**Mus musculus Myl2, Myosin regulatory light chain 2, ventricular/cardiac muscle isoform [P51667]**

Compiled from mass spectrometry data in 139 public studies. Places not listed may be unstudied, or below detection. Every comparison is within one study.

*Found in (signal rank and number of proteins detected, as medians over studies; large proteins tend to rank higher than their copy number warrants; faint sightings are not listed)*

muscle-tendon junction; rank 4 of 3400 (1 study)
right ventricle; rank 8 of 4800 (4 studies, 2 to 14)
left ventricle; rank 8 of 4700 (6 studies, 4 to 13)
cardiac outflow tract; rank 14 of 6200 (1 study)
heart; rank 11 of 3300 (40 studies, middle half 6 to 17)
soleus muscle; rank 10 of 2500 (8 studies, middle half 9 to 41)
tendon; rank 12 of 3600 (1 study)
heart infarct border zone; rank 13 of 2900 (1 study)
skeletal muscle fibers; rank 12 of 1500 (3 studies, 5 to 37)
heart left ventricle; rank 16 of 2500 (8 studies, middle half 10 to 45)
cardiomyocytes; rank 14 of 1600 (4 studies, 3 to 55)
embryonic heart ventricle; rank 14 of 500 (1 study)
diaphragm; rank 75 of 6100 (1 study)
aortic root; rank 51 of 2400 (1 study)
flexor digitorum brevis muscle; rank 85 of 1700 (1 study)
thoracic aorta; rank 200 of 7900 (1 study)
skeletal muscle; rank 170 of 3300 (13 studies, middle half 130 to 370)
gastrocnemius muscle; rank 150 of 2300 (8 studies, middle half 96 to 190)
heart endothelial cells; rank 98 of 820 (1 study)
right atrium; rank 270 of 5500 (2 studies, 6 to 540)
left atrium; rank 270 of 5300 (2 studies, 4 to 540)
muscle; rank 290 of 3500 (1 study)
plantaris muscle; rank 97 of 300 (1 study)
quadriceps muscle; rank 340 of 3100 (3 studies, 220 to 1200)
triceps brachii muscle; rank 340 of 2000 (1 study)
tibialis anterior muscle; rank 400 of 2000 (3 studies, 270 to 880)
pelvis; rank 820 of 6100 (1 study)
forearm bone; rank 1100 of 6400 (1 study)
brown adipose tissue; rank 960 of 3300 (7 studies, 220 to 2800)
back skin; rank 1300 of 3600 (1 study)
head; rank 1800 of 5800 (1 study)
forepaw; rank 1600 of 3500 (1 study)
dorsal root ganglion; rank 2400 of 7500 (2 studies, 420 to 4400)
sciatic nerve; rank 2500 of 6800 (2 studies, 930 to 4000)
glomerulus; rank 2000 of 4000 (1 study)
bone marrow; rank 2500 of 5800 (2 studies, 1300 to 3700)
femur; rank 3100 of 6200 (1 study)
peritoneal exudate cells; rank 2700 of 4700 (1 study)
kidney glomerulus; rank 4100 of 8800 (1 study)
adipose tissue; rank 4200 of 6500 (1 study)

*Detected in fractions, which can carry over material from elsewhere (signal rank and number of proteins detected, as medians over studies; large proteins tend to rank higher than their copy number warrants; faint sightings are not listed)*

heart, membranes; rank 120 of 3800 (2 studies, 8 to 240)
heart left ventricle, soluble fraction; rank 130 of 3800 (1 study)
heart, decellularized extracellular matrix; rank 130 of 2600 (1 study)
skeletal muscle, soluble fraction; rank 200 of 3100 (1 study)
skeletal muscle, myofibrillar fraction; rank 120 of 1100 (1 study)
heart, mitochondria; rank 150 of 1300 (10 studies, middle half 72 to 200)
skeletal muscle, cytosol; rank 210 of 1500 (1 study)
skeletal muscle, insoluble fraction; rank 250 of 1800 (1 study)
triceps brachii muscle, myofibrillar fraction; rank 130 of 460 (1 study)
tail tendon, soluble fraction; rank 340 of 2600 (1 study)
bone marrow, membranes; rank 740 of 8500 (1 study)
heart, integral membranes; rank 310 of 1100 (1 study)
lung, nuclear extract; rank 1500 of 7400 (1 study)

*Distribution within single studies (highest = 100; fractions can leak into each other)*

right ventricle 100, left ventricle 97, right atrium 2, left atrium 1
heart 100, kidney 13, skeletal muscle 13, lung 13, down to cerebellum 8
skeletal muscle 100, muscle-tendon junction 91, tendon 39
heart 100, skeletal muscle 2

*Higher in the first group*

gastrocnemius muscle of adult male mice; COX10 knockout vs wild type: 5.5x (n=3)
tibialis anterior skeletal muscle of adult mice; p300/CBP double knockout (day 5) vs wild type: 2.1x (n=3)
laser-microdissected type IIa fibers of soleus and tibialis anterior muscle from mice; homozygous R349P desmin knock-in vs wild type, type IIa fibers: 2.1x (n=3)

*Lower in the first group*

C2C12 mouse myotubes; T-cadherin siRNA vs control siRNA: 19x (n=4)
forepaws of mice; RDEB vs wild type, 10 weeks old: 2.4x (n=3)
ultrapure mitochondria isolated from hearts of 17-week-old mice; Ssbp1 knockout vs control: 2.5x (n=5)
heart of young mice; cardiac-specific Cox10 knockout vs wild type: 1.6x (n=5)
Percoll-purified mitochondria from hearts of mice; Tfam knockout vs control: 2.1x (n=2)
Percoll-purified mitochondria from hearts of mice; Mterf4 knockout vs control: 1.8x (n=4)
Percoll-purified mitochondria from hearts of mice; Lrpprc knockout vs control: 1.7x (n=3)

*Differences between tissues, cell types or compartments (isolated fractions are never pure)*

Mus musculus; heart vs skeletal muscle: 8x higher (n=4)
Mus musculus nuclear extract; kidney vs liver, ZT4: quantified only in Liver ZT4 (n=3)
heart tissue of mice; left atrium vs left ventricle: 73x lower (n=3)
heart tissue of mice; right atrium vs right ventricle: 50x lower (n=3)
myosin-heavy-chain-immunolabeled, laser-microdissected skeletal muscle fibers from soleus and tibialis anterior of wild-type mice; type IIa vs type I fibers: 3x lower (n=13)
myosin-heavy-chain-immunolabeled, laser-microdissected skeletal muscle fibers from soleus and tibialis anterior of wild-type mice; type IIb vs type I fibers: 110x lower (n=15)
myosin-heavy-chain-immunolabeled, laser-microdissected skeletal muscle fibers from soleus and tibialis anterior of wild-type mice; type IIx vs type I fibers: 170x lower (n=13)
single skeletal muscle fibres from mice; fast-twitch vs slow-twitch fibres, wild type: 39x lower (n=4)
soleus muscle of mice, dissected into parts; tendon vs central muscle: 2.6x lower (n=4)
soleus muscle of mice, dissected into parts; tendon vs muscle-tendon junction: 2.2x lower (n=4)

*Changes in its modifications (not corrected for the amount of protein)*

S14 and/or S15 phosphorylation (P51667): hearts of 15-week-old male FVB mice; ErbB2 knock-in with ERRα knockout vs wild type: 2.6x lower (n=5)